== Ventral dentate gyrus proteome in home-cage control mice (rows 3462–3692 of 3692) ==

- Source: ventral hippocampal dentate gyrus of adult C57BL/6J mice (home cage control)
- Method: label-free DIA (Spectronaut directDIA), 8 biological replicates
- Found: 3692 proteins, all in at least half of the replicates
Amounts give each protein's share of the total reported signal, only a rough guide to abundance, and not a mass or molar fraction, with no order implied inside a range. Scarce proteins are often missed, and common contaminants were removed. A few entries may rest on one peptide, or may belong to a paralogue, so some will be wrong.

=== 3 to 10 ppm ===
Symbol,Protein
Abcb1a,ATP-dependent translocase ABCB1
Abcf1,ATP-binding cassette sub-family F member 1
Abcf3,ATP-binding cassette sub-family F member 3
Agps,"Alkyldihydroxyacetonephosphate synthase, peroxisomal"
Akap12,A-kinase anchor protein 12
Ampd3,AMP deaminase 3
Anpep,Aminopeptidase N
Apc,Adenomatous polyposis coli protein
Arf2,ADP-ribosylation factor 2
Arhgap12,Rho GTPase-activating protein 12
Arhgef17,Rho guanine nucleotide exchange factor 17
Arhgef25,Rho guanine nucleotide exchange factor 25
Armh3,Armadillo-like helical domain-containing protein 3
Arpc1b,Actin-related protein 2/3 complex subunit 1B
Atg16l1,Autophagy-related protein 16-1
Atl3,Atlastin-3
Atrx,Transcriptional regulator ATRX
Brinp2,BMP/retinoic acid-inducible neural-specific protein 2
Bsdc1,BSD domain-containing protein 1
Cacnb2,Voltage-dependent L-type calcium channel subunit beta-2
Carmil1,F-actin-uncapping protein LRRC16A
Cav1,Caveolin-1
Ccdc51,Mitochondrial potassium channel
Cdc73,Parafibromin
Cdkn2aip,CDKN2A-interacting protein
Cds1,Phosphatidate cytidylyltransferase 1
Celsr2,Cadherin EGF LAG seven-pass G-type receptor 2
Cert1,Ceramide transfer protein
Ces1c,Carboxylesterase 1C
Chd4,Chromodomain-helicase-DNA-binding protein 4
Chga,Chromogranin-A
Chn1,N-chimaerin
Clec16a,Protein CLEC16A
Cnnm4,Metal transporter CNNM4
Cnot7,CCR4-NOT transcription complex subunit 7
Cog5,Conserved oligomeric Golgi complex subunit 5
Col6a1,Collagen alpha-1(VI) chain
Commd1,COMM domain-containing protein 1
Commd6,COMM domain-containing protein 6
Cpeb4,Cytoplasmic polyadenylation element-binding protein 4
Cpm,Carboxypeptidase M
Cpt1a,"Carnitine O-palmitoyltransferase 1, liver isoform"
Cptp,Ceramide-1-phosphate transfer protein
Ctif,CBP80/20-dependent translation initiation factor
Ctu2,Cytoplasmic tRNA 2-thiolation protein 2
Custos,Protein CUSTOS
Dhx29,ATP-dependent RNA helicase DHX29
Diaph1,Protein diaphanous homolog 1
Diaph2,Protein diaphanous homolog 2
Dnajc3,DnaJ homolog subfamily C member 3
Dock7,Dedicator of cytokinesis protein 7
Dpy30,Protein dpy-30 homolog
Edc3,Enhancer of mRNA-decapping protein 3
Egfr,Epidermal growth factor receptor
Eif5b,Eukaryotic translation initiation factor 5B
Elfn1,Protein ELFN1
Elp6,Elongator complex protein 6
Eml1,Echinoderm microtubule-associated protein-like 1
Eml4,Echinoderm microtubule-associated protein-like 4
Enpp4,Bis(5'-adenosyl)-triphosphatase enpp4
Ermn,Ermin
Esyt1,Extended synaptotagmin-1
Exoc6,Exocyst complex component 6
Faf1,FAS-associated factor 1
Fam120b,Constitutive coactivator of peroxisome proliferator-activated receptor gamma
Flnb,Filamin-B
Frmd8,FERM domain-containing protein 8
Fundc2,FUN14 domain-containing protein 2
Gale,UDP-glucose 4-epimerase
Gcc2,GRIP and coiled-coil domain-containing protein 2
Gfpt1,Glutamine--fructose-6-phosphate aminotransferase [isomerizing] 1
Gfra2,GDNF family receptor alpha-2
Grk3,G protein-coupled receptor kinase 3
Grm4,Metabotropic glutamate receptor 4
Grsf1,G-rich sequence factor 1
Hdac2,Histone deacetylase 2
Hectd1,E3 ubiquitin-protein ligase HECTD1
Hecw2,E3 ubiquitin-protein ligase HECW2
Hmbs,Porphobilinogen deaminase
Hmg20a,High mobility group protein 20A
Hspg2,Basement membrane-specific heparan sulfate proteoglycan core protein
Iqgap1,Ras GTPase-activating-like protein IQGAP1
Jup,Junction plakoglobin
Kazn,Kazrin
Kcnj9,G protein-activated inward rectifier potassium channel 3
Kifc2,Kinesin-like protein KIFC2
Lpp,Lipoma-preferred partner homolog
Lrrc8d,Volume-regulated anion channel subunit LRRC8D
Lrsam1,E3 ubiquitin-protein ligase LRSAM1
Luzp1,Leucine zipper protein 1
Maea,E3 ubiquitin-protein transferase MAEA
Maged1,Melanoma-associated antigen D1
Mcam,Cell surface glycoprotein MUC18
Mid1ip1,Mid1-interacting protein 1
Miga1,Mitoguardin 1
Mindy1,Ubiquitin carboxyl-terminal hydrolase MINDY-1
Mlycd,"Malonyl-CoA decarboxylase, mitochondrial"
Mobp,Myelin-associated oligodendrocyte basic protein
Mrps30,Large ribosomal subunit protein mL65
Mrps35,Small ribosomal subunit protein mS35
Mybbp1a,Myb-binding protein 1A
Myh11,Myosin-11
Myl9,Myosin regulatory light polypeptide 9
Nanp,N-acylneuraminate-9-phosphatase
Neurod2,Neurogenic differentiation factor 2
Nhp2,H/ACA ribonucleoprotein complex subunit 2
Numa1,Nuclear mitotic apparatus protein 1
Nup155,Nuclear pore complex protein Nup155
Nup160,Nuclear pore complex protein Nup160
Nup210,Nuclear pore membrane glycoprotein 210
Osbpl10,Oxysterol-binding protein-related protein 10
Ostf1,Osteoclast-stimulating factor 1
Otud7a,OTU domain-containing protein 7A
Otud7b,OTU domain-containing protein 7B
Pacs2,Phosphofurin acidic cluster sorting protein 2
Pacsin3,Protein kinase C and casein kinase II substrate protein 3
Pals1,Protein PALS1
Pcsk1,Neuroendocrine convertase 1
Pds5b,Sister chromatid cohesion protein PDS5 homolog B
Phka1,"Phosphorylase b kinase regulatory subunit alpha, skeletal muscle isoform"
Plxna2,Plexin-A2
Plxnd1,Plexin-D1
Pnck,Calcium/calmodulin-dependent protein kinase type 1B
Pnpla6,Patatin-like phospholipase domain-containing protein 6
Pon2,Serum paraoxonase/arylesterase 2
Ppp1r14a,Protein phosphatase 1 regulatory subunit 14A
Ppp4c,Serine/threonine-protein phosphatase 4 catalytic subunit
Psmg1,Proteasome assembly chaperone 1
Pum1,Pumilio homolog 1
Rab22a,Ras-related protein Rab-22A
Ranbp6,Ran-binding protein 6
Rem2,GTP-binding protein REM 2
Rgs6,Regulator of G-protein signaling 6
Ripor1,Rho family-interacting cell polarization regulator 1
Rmc1,Regulator of MON1-CCZ1 complex
Rprd1a,Regulation of nuclear pre-mRNA domain-containing protein 1A
Rwdd2a,RWD domain-containing protein 2A
Samd14,Sterile alpha motif domain-containing protein 14
Sap18,Histone deacetylase complex subunit SAP18
Scfd2,Sec1 family domain-containing protein 2
Scoc,Short coiled-coil protein
Sdhaf2,"Succinate dehydrogenase assembly factor 2, mitochondrial"
Sec23b,Protein transport protein Sec23B
Sec24a,Protein transport protein Sec24A
Sema4a,Semaphorin-4A
Serinc5,Serine incorporator 5
Serpinh1,Serpin H1
Sh3bp1,SH3 domain-binding protein 1
Shc3,SHC-transforming protein 3
Slc12a6,Solute carrier family 12 member 6
Slc23a2,Solute carrier family 23 member 2
Smap,Small acidic protein
Smarcd1,SWI/SNF-related matrix-associated actin-dependent regulator of chromatin subfamily D member 1
Smc1a,Structural maintenance of chromosomes protein 1A
Smc3,Structural maintenance of chromosomes protein 3
Smcr8,Guanine nucleotide exchange protein SMCR8
Spred1,"Sprouty-related, EVH1 domain-containing protein 1"
Stk25,Serine/threonine-protein kinase 25
Tars2,"Threonine--tRNA ligase, mitochondrial"
Tbc1d10a,TBC1 domain family member 10A
Tbce,Tubulin-specific chaperone E
Tbl1xr1,F-box-like/WD repeat-containing protein TBL1XR1
Tesc,Calcineurin B homologous protein 3
Tgfb1i1,Transforming growth factor beta-1-induced transcript 1 protein
Tinagl1,Tubulointerstitial nephritis antigen-like
Tns3,Tensin-3
Trip12,E3 ubiquitin-protein ligase TRIP12
Tspyl4,Testis-specific Y-encoded-like protein 4
Tubgcp3,Gamma-tubulin complex component 3
Tyro3,Tyrosine-protein kinase receptor TYRO3
Ubac1,Ubiquitin-associated domain-containing protein 1
Ubr3,E3 ubiquitin-protein ligase UBR3
Ufsp2,Ufm1-specific protease 2
Usp30,Ubiquitin carboxyl-terminal hydrolase 30
Usp39,Ubiquitin carboxyl-terminal hydrolase 39
Usp46,Ubiquitin carboxyl-terminal hydrolase 46
Vasp,Vasodilator-stimulated phosphoprotein
Vps4b,Vacuolar protein sorting-associated protein 4B
Wnk1,Serine/threonine-protein kinase WNK1
Yes1,Tyrosine-protein kinase Yes
Yme1l1,ATP-dependent zinc metalloprotease YME1L1
Zmpste24,CAAX prenyl protease 1 homolog
Zswim8,Zinc finger SWIM domain-containing protein 8
Zyg11b,Protein zyg-11 homolog B
Zzef1,Zinc finger ZZ-type and EF-hand domain-containing protein 1

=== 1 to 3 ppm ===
Gene,Description
Adgrl2,Adhesion G protein-coupled receptor L2
Aftph,Aftiphilin
Aldh3b1,Aldehyde dehydrogenase family 3 member B1
Ankrd34b,Ankyrin repeat domain-containing protein 34B
C2cd5,C2 domain-containing protein 5
Camlg,Guided entry of tail-anchored proteins factor CAMLG
Ccdc91,Coiled-coil domain-containing protein 91
Cdkl5,Cyclin-dependent kinase-like 5
Cradd,Death domain-containing protein CRADD
Des,Desmin
Ehd2,EH domain-containing protein 2
Enpp2,Autotaxin
Gjc3,Gap junction gamma-3 protein
Gosr2,Golgi SNAP receptor complex member 2
Gstt3,Glutathione S-transferase theta-3
Gucy1a1,Guanylate cyclase soluble subunit alpha-1
Hapln2,Hyaluronan and proteoglycan link protein 2
Ints3,Integrator complex subunit 3
Irf2bpl,Probable E3 ubiquitin-protein ligase IRF2BPL
Kcmf1,E3 ubiquitin-protein ligase KCMF1
Kcnq3,Potassium voltage-gated channel subfamily KQT member 3
Kif3c,Kinesin-like protein KIF3C
Klc4,Kinesin light chain 4
Kndc1,Kinase non-catalytic C-lobe domain-containing protein 1
Krt8,"Keratin, type II cytoskeletal 8"
Lama1,Laminin subunit alpha-1
Map4k2,Mitogen-activated protein kinase kinase kinase kinase 2
Myo1c,Unconventional myosin-Ic
Nt5c3a,Cytosolic 5'-nucleotidase 3A
Nyap2,Neuronal tyrosine-phosphorylated phosphoinositide-3-kinase adapter 2
Ogfod1,Prolyl 3-hydroxylase OGFOD1
Prpf6,Pre-mRNA-processing factor 6
Prrc2c,Protein PRRC2C
Ptpn1,Tyrosine-protein phosphatase non-receptor type 1
Son,Protein SON
Strbp,Spermatid perinuclear RNA-binding protein
Stx4,Syntaxin-4
U2surp,U2 snRNP-associated SURP motif-containing protein
Ube2q1,Ubiquitin-conjugating enzyme E2 Q1
Ugt8,2-hydroxyacylsphingosine 1-beta-galactosyltransferase
Unk,RING finger protein unkempt homolog
Washc2,WASH complex subunit 2

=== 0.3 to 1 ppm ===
Gene name,Protein
Abcb9,ABC-type oligopeptide transporter ABCB9
Clstn3,Calsyntenin-3
Pls1,Plastin-1
Ttc3,E3 ubiquitin-protein ligase TTC3